**SAOUHSC_01791, Primosomal protein DnaI, Staphylococcus aureus**

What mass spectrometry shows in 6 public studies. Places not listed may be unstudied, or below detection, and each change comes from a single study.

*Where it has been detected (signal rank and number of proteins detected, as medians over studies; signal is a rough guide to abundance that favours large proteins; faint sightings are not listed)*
- cultured cells — rank 670 of 1500 (5 studies, 600 to 820)

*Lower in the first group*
- monensin-resistant mutant 3 vs susceptible parent strain, in Staphylococcus aureus USA300 JE2 strains grown in Mueller-Hinton broth: 1.3x (n=2)

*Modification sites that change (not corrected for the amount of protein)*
- S11 phosphorylation (Q2FXP5): acidic pH 5.5 vs pH 7.4, wild type, in Staphylococcus aureus NCTC 8325 cells: 1.7x lower (n=4)